Title: Zea mays ZEAMMB73_Zm00001d025059 (Germin-like protein)

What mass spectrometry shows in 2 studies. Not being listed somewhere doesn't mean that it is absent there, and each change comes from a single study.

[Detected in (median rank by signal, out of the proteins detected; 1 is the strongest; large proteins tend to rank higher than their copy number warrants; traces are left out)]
callus [#260 of 1400 (1 study)]

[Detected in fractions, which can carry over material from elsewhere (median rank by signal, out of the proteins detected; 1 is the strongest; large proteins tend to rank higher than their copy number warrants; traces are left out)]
root, soluble fraction [#260 of 1100 (1 study)]

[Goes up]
callus induced from immature embryo (one month) vs immature embryo — callus induced in culture from immature zygotic embryos of maize Tuxpeño VS-535 vs immature zygotic embryos of maize Tuxpeño VS-535 — quantified only in Callus from immature (n=3)
callus induced from mature embryo (one month) vs mature embryo — callus induced in culture from mature zygotic embryos of maize Tuxpeño VS-535 vs mature zygotic embryos of maize Tuxpeño VS-535 — quantified only in Callus from mature (n=3)